Title: LOC_Os12g07220 – Expressed protein in Oryza sativa

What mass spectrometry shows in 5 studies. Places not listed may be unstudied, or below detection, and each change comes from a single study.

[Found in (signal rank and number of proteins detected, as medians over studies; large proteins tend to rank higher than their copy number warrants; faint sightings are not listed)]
  leaf (Oryza sativa with Magnaporthe oryzae): rank 270 of 2300 (1 study)
  shoot (Oryza sativa with Rhizoctonia solani): rank 660 of 4300 (1 study)
  shoot: rank 710 of 4300 (1 study)
  anther: rank 550 of 1700 (1 study)
  leaf: rank 1400 of 4500 (2 studies, 260 to 2600)
  seedling: rank 2100 of 4200 (1 study)

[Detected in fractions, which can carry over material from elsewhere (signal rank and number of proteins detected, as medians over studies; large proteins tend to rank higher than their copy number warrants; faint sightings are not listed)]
  shoot, extracellular vesicles (Oryza sativa with Rhizoctonia solani): rank 440 of 3300 (1 study)
  shoot, extracellular vesicles: rank 700 of 3900 (1 study)

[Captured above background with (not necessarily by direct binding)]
  pull-down from GPX1-overexpressing line vs wild type [pull-downs from native extracts of 2-week-old rice seedlings]: 3.4-fold (n=3)